**Schizosaccharomyces pombe SPAC24C9.08 (Uncharacterized carboxypeptidase C24C9.08)**

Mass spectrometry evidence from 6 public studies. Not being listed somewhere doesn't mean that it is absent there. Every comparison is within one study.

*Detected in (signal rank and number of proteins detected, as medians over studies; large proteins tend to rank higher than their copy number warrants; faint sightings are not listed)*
- cultured cells — #580 of 1800 (4 studies, 330 to 840)

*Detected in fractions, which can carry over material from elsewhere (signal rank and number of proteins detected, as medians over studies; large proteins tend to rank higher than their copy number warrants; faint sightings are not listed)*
- cultured cells, culture medium — #160 of 2800 (1 study)

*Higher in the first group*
- phosphate-free medium for 4 h vs before starvation — Schizosaccharomyces pombe whole-cell lysates — 1.9x
- phosphate-free medium for 8 h vs before starvation — Schizosaccharomyces pombe whole-cell lysates — 2.8x
- phosphate-free medium for 12 h vs before starvation — Schizosaccharomyces pombe whole-cell lysates — 4x
- phosphate-free medium for 24 h vs before starvation — Schizosaccharomyces pombe whole-cell lysates — 5.8x

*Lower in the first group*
- thiamine (6 h, slp1 repression) vs 0 h — fission yeast p41-nmt1:slp1 cells grown in EMM — 1.6x (n=4)